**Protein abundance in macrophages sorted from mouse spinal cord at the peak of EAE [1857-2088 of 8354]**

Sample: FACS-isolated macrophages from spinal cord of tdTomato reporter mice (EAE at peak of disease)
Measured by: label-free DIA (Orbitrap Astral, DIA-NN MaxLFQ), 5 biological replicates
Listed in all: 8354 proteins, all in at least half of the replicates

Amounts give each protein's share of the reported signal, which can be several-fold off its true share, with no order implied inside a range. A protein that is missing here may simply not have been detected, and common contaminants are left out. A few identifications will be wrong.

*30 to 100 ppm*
gene	protein
Abcb7	Iron-sulfur clusters transporter ABCB7, mitochondrial
Abi3	ABI gene family member 3
Acsf2	Medium-chain acyl-CoA ligase ACSF2, mitochondrial
Acsl4	Long-chain-fatty-acid--CoA ligase 4
Ahcyl2	Putative adenosylhomocysteinase 3
Akr1b7	Aldo-keto reductase family 1 member B7
Akr1b8	Aldose reductase-related protein 2
Aldh1b1	Aldehyde dehydrogenase X, mitochondrial
Ankrd13a	Ankyrin repeat domain-containing protein 13A
Antxr2	Anthrax toxin receptor 2
Ap1s1	AP-1 complex subunit sigma-1A
Apobec3	DNA dC->dU-editing enzyme APOBEC-3
Arl2	ADP-ribosylation factor-like protein 2
Arl3	ADP-ribosylation factor-like protein 3
Arsb	Arylsulfatase B
As3mt	Arsenite methyltransferase
Asap1	Arf-GAP with SH3 domain, ANK repeat and PH domain-containing protein 1
Asph	Aspartyl/asparaginyl beta-hydroxylase
Atad3a	ATPase family AAA domain-containing protein 3A
Atxn10	Ataxin-10
Atxn2l	Ataxin-2-like protein
Auh	Methylglutaconyl-CoA hydratase, mitochondrial
Aup1	Lipid droplet-regulating VLDL assembly factor AUP1
B4galnt1	Beta-1,4 N-acetylgalactosaminyltransferase 1
Baz1a	Bromodomain adjacent to zinc finger domain protein 1A
Birc6	Dual E2 ubiquitin-conjugating enzyme/E3 ubiquitin-protein ligase BIRC6
Bzw2	eIF5-mimic protein 1
Camk2g	Calcium/calmodulin-dependent protein kinase type II subunit gamma
Cars1	Cysteine--tRNA ligase, cytoplasmic
Casp6	Caspase-6
Cast	Calpastatin
Cbx1	Chromobox protein homolog 1
Ccdc88b	Coiled-coil domain-containing protein 88B
Ccdc93	Coiled-coil domain-containing protein 93
Cd2ap	CD2-associated protein
Cdc73	Parafibromin
Chlsn	Cholesin
Chmp1b1	Charged multivesicular body protein 1B1
Clptm1	Putative lipid scramblase CLPTM1
Clpx	ATP-dependent clpX-like chaperone, mitochondrial
Cmtm6	CKLF-like MARVEL transmembrane domain-containing protein 6
Commd7	COMM domain-containing protein 7
Cops6	COP9 signalosome complex subunit 6
Csf2ra	Granulocyte-macrophage colony-stimulating factor receptor subunit alpha
Csnk2a2	Casein kinase II subunit alpha'
Cyb5b	Cytochrome b5 type B
Cyb5r1	NADH-cytochrome b5 reductase 1
Dbi	Acyl-CoA-binding protein
Ddx42	ATP-dependent RNA helicase DDX42
Degs1	Sphingolipid delta(4)-desaturase DES1
Dgkz	Diacylglycerol kinase zeta
Dhcr7	7-dehydrocholesterol reductase
Dhfr	Dihydrofolate reductase
Diaph2	Protein diaphanous homolog 2
Dock11	Dedicator of cytokinesis protein 11
Drg1	Developmentally-regulated GTP-binding protein 1
Dtx3l	E3 ubiquitin-protein ligase DTX3L
Ecpas	Proteasome adapter and scaffold protein ECM29
Edf1	Endothelial differentiation-related factor 1
Eif2ak2	Interferon-induced, double-stranded RNA-activated protein kinase
Eif4h	Eukaryotic translation initiation factor 4H
Elmo2	Engulfment and cell motility protein 2
Ep400	E1A-binding protein p400
Ergic3	Endoplasmic reticulum-Golgi intermediate compartment protein 3
Exosc4	Exosome complex component RRP41
Faf1	FAS-associated factor 1
Fam50a	Protein FAM50A
Far1	Fatty acyl-CoA reductase 1
Ferry3	FERRY endosomal RAB5 effector complex subunit 3
Fis1	Mitochondrial fission 1 protein
Flnb	Filamin-B
Fn1	Fibronectin
Foxred1	FAD-dependent oxidoreductase domain-containing protein 1
Gak	Cyclin-G-associated kinase
Galm	Galactose mutarotase
Gapvd1	GTPase-activating protein and VPS9 domain-containing protein 1
Gk	Glycerol kinase
Glrx3	Glutaredoxin-3
Gosr2	Golgi SNAP receptor complex member 2
Gstm5	Glutathione S-transferase Mu 5
Gys1	Glycogen [starch] synthase, muscle
H2-Q8	H-2 class I histocompatibility antigen, Q8 alpha chain
Hat1	Histone acetyltransferase type B catalytic subunit
Hdgfl2	Hepatoma-derived growth factor-related protein 2
Ice1	Little elongation complex subunit 1
Il1rn	Interleukin-1 receptor antagonist protein
Impdh2	Inosine-5'-monophosphate dehydrogenase 2
Inf2	Inverted formin-2
Ints1	Integrator complex subunit 1
Irak4	Interleukin-1 receptor-associated kinase 4
Itga5	Integrin alpha-5
Itpr3	Inositol 1,4,5-trisphosphate-gated calcium channel ITPR3
Kdm1a	Lysine-specific histone demethylase 1A
Kdm5a	Lysine-specific demethylase 5A
Lamtor2	Ragulator complex protein LAMTOR2
Lims1	LIM and senescent cell antigen-like-containing domain protein 1
Lpcat3	Lysophospholipid acyltransferase 5
Lpin1	Phosphatidate phosphatase LPIN1
Lsm12	Protein LSM12
Lsm2	U6 snRNA-associated Sm-like protein LSm2
Lsm3	U6 snRNA-associated Sm-like protein LSm3
Lsm6	U6 snRNA-associated Sm-like protein LSm6
Mapkapk3	MAP kinase-activated protein kinase 3
Mat2b	Methionine adenosyltransferase 2 subunit beta
Mfap1a/Mfap1b	Microfibrillar-associated protein 1A
Mospd2	Motile sperm domain-containing protein 2
Mpc1	Mitochondrial pyruvate carrier 1
Mrps21	Small ribosomal subunit protein bS21m
Msto1	Protein misato homolog 1
Mtatp6	ATP synthase F(0) complex subunit a
Mtch1	Mitochondrial carrier homolog 1
Mtnd4	NADH-ubiquinone oxidoreductase chain 4
Mycbp2	E3 ubiquitin-protein ligase MYCBP2
Nae1	NEDD8-activating enzyme E1 regulatory subunit
Nagk	N-acetyl-D-glucosamine kinase
Ncapg2	Condensin-2 complex subunit G2
Ndufa11	NADH dehydrogenase [ubiquinone] 1 alpha subcomplex subunit 11
Ndufa4	Cytochrome c oxidase subunit NDUFA4
Ndufa6	NADH dehydrogenase [ubiquinone] 1 alpha subcomplex subunit 6
Ndufb3	NADH dehydrogenase [ubiquinone] 1 beta subcomplex subunit 3
Nek7	Serine/threonine-protein kinase Nek7
Nfatc2	Nuclear factor of activated T-cells, cytoplasmic 2
Nln	Neurolysin, mitochondrial
Nrm	Nurim
Nudt21	Cleavage and polyadenylation specificity factor subunit 5
Numb	Protein numb homolog
Nup155	Nuclear pore complex protein Nup155
Nup88	Nuclear pore complex protein Nup88
Osbpl9	Oxysterol-binding protein-related protein 9
P2rx7	P2X purinoceptor 7
Parp9	Protein mono-ADP-ribosyltransferase PARP9
Pbrm1	Protein polybromo-1
Pcid2	PCI domain-containing protein 2
Pck2	Phosphoenolpyruvate carboxykinase [GTP], mitochondrial
Pcyt2	Ethanolamine-phosphate cytidylyltransferase
Pdlim5	PDZ and LIM domain protein 5
Pds5a	Sister chromatid cohesion protein PDS5 homolog A
Pdxk	Pyridoxal kinase
Pea15	Astrocytic phosphoprotein PEA-15
Pgrmc2	Membrane-associated progesterone receptor component 2
Pi4k2a	Phosphatidylinositol 4-kinase type 2-alpha
Pi4ka	Phosphatidylinositol 4-kinase alpha
Pik3cg	Phosphatidylinositol 4,5-bisphosphate 3-kinase catalytic subunit gamma isoform
Pitrm1	Presequence protease, mitochondrial
Pla2g4a	Cytosolic phospholipase A2
Pmpca	Mitochondrial-processing peptidase subunit alpha
Pnkp	Bifunctional polynucleotide phosphatase/kinase
Polr2a	DNA-directed RNA polymerase II subunit RPB1
Ppp2ca	Serine/threonine-protein phosphatase 2A catalytic subunit alpha isoform
Ppp4r3a	Serine/threonine-protein phosphatase 4 regulatory subunit 3A
Ppp6r1	Serine/threonine-protein phosphatase 6 regulatory subunit 1
Praf2	PRA1 family protein 2
Prkag2	5'-AMP-activated protein kinase subunit gamma-2
Prkar2a	cAMP-dependent protein kinase type II-alpha regulatory subunit
Prmt5	Protein arginine N-methyltransferase 5
Prps2	Ribose-phosphate pyrophosphokinase 2
Psen1	Presenilin-1
Psip1	PC4 and SFRS1-interacting protein
Ptpn9	Tyrosine-protein phosphatase non-receptor type 9
Puf60	Poly(U)-binding-splicing factor PUF60
Pum3	Pumilio homolog 3
Pzp	Pregnancy zone protein
Q8WUR0	Protein C19orf12 homolog
Rab43	Ras-related protein Rab-43
Ranbp2	E3 SUMO-protein ligase RanBP2
Rasa4	Ras GTPase-activating protein 4
Rdh11	Retinol dehydrogenase 11
Rel	Proto-oncogene c-Rel
Rfc2	Replication factor C subunit 2
Rock1	Rho-associated protein kinase 1
Rps6ka5	Ribosomal protein S6 kinase alpha-5
Rsl1d1	Ribosomal L1 domain-containing protein 1
Rufy1	RUN and FYVE domain-containing protein 1
Safb2	Scaffold attachment factor B2
Sec23a	Protein transport protein Sec23A
Sec63	Translocation protein SEC63 homolog
Sel1l	Protein sel-1 homolog 1
Serpinc1	Antithrombin-III
Sf1	Splicing factor 1
Sgpp1	Sphingosine-1-phosphate phosphatase 1
Slc25a13	Electrogenic aspartate/glutamate antiporter SLC25A13, mitochondrial
Slc25a22	Mitochondrial glutamate carrier 1
Slc39a7	Zinc transporter SLC39A7
Slc44a2	Choline transporter-like protein 2
Sltm	SAFB-like transcription modulator
Smad2	Mothers against decapentaplegic homolog 2
Smarcc2	SWI/SNF complex subunit SMARCC2
Smpdl3a	Cyclic GMP-AMP phosphodiesterase SMPDL3A
Snx9	Sorting nexin-9
Spag9	C-Jun-amino-terminal kinase-interacting protein 4
Sptlc2	Serine palmitoyltransferase 2
Srpk1	SRSF protein kinase 1
Stat5b	Signal transducer and activator of transcription 5B
Stim1	Stromal interaction molecule 1
Stmn1	Stathmin
Stoml2	Stomatin-like protein 2, mitochondrial
Supt6h	Transcription elongation factor SPT6
Svil	Supervillin
Syngr1	Synaptogyrin-1
Tbl2	Transducin beta-like protein 2
Themis2	Protein THEMIS2
Thop1	Thimet oligopeptidase
Thumpd1	THUMP domain-containing protein 1
Tial1	Nucleolysin TIAR
Tlk2	Serine/threonine-protein kinase tousled-like 2
Tlr13	Toll-like receptor 13
Tlr9	Toll-like receptor 9
Tmem165	Putative divalent cation/proton antiporter TMEM165
Tnfaip2	Tumor necrosis factor alpha-induced protein 2
Tnfaip8	Tumor necrosis factor alpha-induced protein 8
Tor3a	Torsin-3A
Tra2a	Transformer-2 protein homolog alpha
Trappc5	Trafficking protein particle complex subunit 5
Trip12	E3 ubiquitin-protein ligase TRIP12
Trmt6	tRNA (adenine(58)-N(1))-methyltransferase non-catalytic subunit TRM6
Tsnax	Translin-associated protein X
Ube2k	Ubiquitin-conjugating enzyme E2 K
Ubxn1	UBX domain-containing protein 1
Ufc1	Ubiquitin-fold modifier-conjugating enzyme 1
Ugdh	UDP-glucose 6-dehydrogenase
Upf2	Regulator of nonsense transcripts 2
Usp25	Ubiquitin carboxyl-terminal hydrolase 25
Usp8	Ubiquitin carboxyl-terminal hydrolase 8
Wbp11	WW domain-binding protein 11
Wdr19	WD repeat-containing protein 19
Wdr82	WD repeat-containing protein 82
Yars1	Tyrosine--tRNA ligase, cytoplasmic
Ythdf2	YTH domain-containing family protein 2
Zbp1	Z-DNA-binding protein 1
Zc3h4	Zinc finger CCCH domain-containing protein 4
Zfp62	Zinc finger protein 62
Znf22	Zinc finger protein 22